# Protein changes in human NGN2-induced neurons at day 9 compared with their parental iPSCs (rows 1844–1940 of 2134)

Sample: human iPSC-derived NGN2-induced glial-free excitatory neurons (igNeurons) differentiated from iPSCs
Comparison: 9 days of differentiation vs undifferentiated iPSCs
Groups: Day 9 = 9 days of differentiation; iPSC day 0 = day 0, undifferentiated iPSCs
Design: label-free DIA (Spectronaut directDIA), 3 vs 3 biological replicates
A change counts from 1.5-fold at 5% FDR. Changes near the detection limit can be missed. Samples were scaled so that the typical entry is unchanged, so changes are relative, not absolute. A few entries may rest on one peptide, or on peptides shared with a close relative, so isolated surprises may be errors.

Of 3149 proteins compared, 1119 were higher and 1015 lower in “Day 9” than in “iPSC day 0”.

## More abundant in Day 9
symbol,protein,fold_change
VPS18,Vacuolar protein sorting-associated protein 18 homolog,1.8x
ERGIC1,Endoplasmic reticulum-Golgi intermediate compartment protein 1,1.8x
ATP6V1C1,V-type proton ATPase subunit C 1,1.8x
CUTA,Protein CutA,1.8x
CUL3,Cullin-3,1.8x
PRTFDC1,Phosphoribosyltransferase domain-containing protein 1,1.8x
IPO9,Importin-9,1.8x
GPD2,"Glycerol-3-phosphate dehydrogenase, mitochondrial",1.8x
NDUFS3,"NADH dehydrogenase [ubiquinone] iron-sulfur protein 3, mitochondrial",1.8x
CSNK1E,Casein kinase I isoform epsilon,1.8x
DLST,"Dihydrolipoyllysine-residue succinyltransferase component of 2-oxoglutarate dehydrogenase complex, mitochondrial",1.8x
DAPK1,Death-associated protein kinase 1,1.8x
PPM1F,Protein phosphatase 1F,1.8x
CBX1,Chromobox protein homolog 1,1.8x
DMXL2,DmX-like protein 2,1.8x
DNAJC13,DnaJ homolog subfamily C member 13,1.8x
ATP5F1D,"ATP synthase F(1) complex subunit delta, mitochondrial",1.8x
SGTA,Small glutamine-rich tetratricopeptide repeat-containing protein alpha,1.8x
PLXNB1,Plexin-B1,1.8x
CDC42,Cell division control protein 42 homolog,1.8x
NCK2,Cytoplasmic protein NCK2,1.8x
TPI1,Triosephosphate isomerase,1.8x
LMAN1,Protein ERGIC-53,1.8x
CAPZB,F-actin-capping protein subunit beta,1.8x
APOO,MICOS complex subunit MIC26,1.7x
MFF,Mitochondrial fission factor,1.7x
FAF1,FAS-associated factor 1,1.7x
PKM,Pyruvate kinase PKM,1.7x
PANX1,Pannexin-1,1.7x
MAP4,Microtubule-associated protein 4,1.7x
SERPINB1,Leukocyte elastase inhibitor,1.7x
HMOX2,Heme oxygenase 2,1.7x
CKAP4,Cytoskeleton-associated protein 4,1.7x
BCAP31,B-cell receptor-associated protein 31,1.7x
STXBP2,Syntaxin-binding protein 2,1.7x
NDUFV1,"NADH dehydrogenase [ubiquinone] flavoprotein 1, mitochondrial",1.7x
HSPA13,Heat shock 70 kDa protein 13,1.7x
TKFC,Triokinase/FMN cyclase,1.7x
BZW2,eIF5-mimic protein 1,1.7x
RANBP6,Ran-binding protein 6,1.7x
VAPA,Vesicle-associated membrane protein-associated protein A,1.7x
RAB3B,Ras-related protein Rab-3B,1.7x
GAK,Cyclin-G-associated kinase,1.7x
UBR7,Putative E3 ubiquitin-protein ligase UBR7,1.7x
ABRAXAS2,BRISC complex subunit Abraxas 2,1.7x
ACOT9,"Acyl-coenzyme A thioesterase 9, mitochondrial",1.7x
VAC14,Protein VAC14 homolog,1.7x
GRB2,Growth factor receptor-bound protein 2,1.7x

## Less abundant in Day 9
gene,description,fold_change
PPP1CC,Serine/threonine-protein phosphatase PP1-gamma catalytic subunit,1.7x
GDAP1L1,Ganglioside-induced differentiation-associated protein 1-like 1,1.7x
DCTPP1,dCTP pyrophosphatase 1,1.7x
HSP90AA4P,Putative heat shock protein HSP 90-alpha A4,1.7x
GMPPB,Mannose-1-phosphate guanylyltransferase catalytic subunit beta,1.7x
CPSF7,Cleavage and polyadenylation specificity factor subunit 7,1.7x
NUP98,Nuclear pore complex protein Nup98-Nup96,1.7x
CCAR2,Cell cycle and apoptosis regulator protein 2,1.7x
ACSS2,"Acetyl-coenzyme A synthetase, cytoplasmic",1.7x
SON,Protein SON,1.7x
GMPPA,Mannose-1-phosphate guanylyltransferase regulatory subunit alpha,1.7x
RCOR2,REST corepressor 2,1.7x
MRPS34,Small ribosomal subunit protein mS34,1.7x
PGAM5,"Serine/threonine-protein phosphatase PGAM5, mitochondrial",1.7x
EEF1B2,Elongation factor 1-beta,1.7x
PDXDC1,Pyridoxal-dependent decarboxylase domain-containing protein 1,1.7x
ALDH9A1,4-trimethylaminobutyraldehyde dehydrogenase,1.7x
SART1,U4/U6.U5 tri-snRNP-associated protein 1,1.7x
RRAS2,Ras-related protein R-Ras2,1.7x
CNOT1,CCR4-NOT transcription complex subunit 1,1.7x
MED29,Mediator of RNA polymerase II transcription subunit 29,1.7x
PFN1,Profilin-1,1.7x
KHSRP,Far upstream element-binding protein 2,1.7x
NUP210,Nuclear pore membrane glycoprotein 210,1.7x
TTC1,Tetratricopeptide repeat protein 1,1.7x
PRPF4,U4/U6 small nuclear ribonucleoprotein Prp4,1.7x
SF3B3,Splicing factor 3B subunit 3,1.7x
HLA-A,"HLA class I histocompatibility antigen, A alpha chain",1.7x
PSPH,Phosphoserine phosphatase,1.7x
ATAD3A,ATPase family AAA domain-containing protein 3A,1.7x
SCAF4,SR-related and CTD-associated factor 4,1.7x
SRRM1,Serine/arginine repetitive matrix protein 1,1.7x
BTAF1,TATA-binding protein-associated factor 172,1.7x
ALDH1B1,"Aldehyde dehydrogenase X, mitochondrial",1.7x
TNPO3,Transportin-3,1.7x
LARS1,"Leucine--tRNA ligase, cytoplasmic",1.7x
LLGL1,Lethal(2) giant larvae protein homolog 1,1.7x
HDAC2,Histone deacetylase 2,1.7x
BLVRB,Flavin reductase (NADPH),1.7x
MRPL44,Large ribosomal subunit protein mL44,1.7x
PBDC1,Protein PBDC1,1.7x
SMARCD1,SWI/SNF-related matrix-associated actin-dependent regulator of chromatin subfamily D member 1,1.7x
SRM,Spermidine synthase,1.7x
USP39,Ubiquitin carboxyl-terminal hydrolase 39,1.7x
RBM39,RNA-binding protein 39,1.7x
DARS1,"Aspartate--tRNA ligase, cytoplasmic",1.7x
HEATR6,HEAT repeat-containing protein 6,1.7x
PNPLA6,Patatin-like phospholipase domain-containing protein 6,1.7x
ARG2,"Arginase-2, mitochondrial",1.7x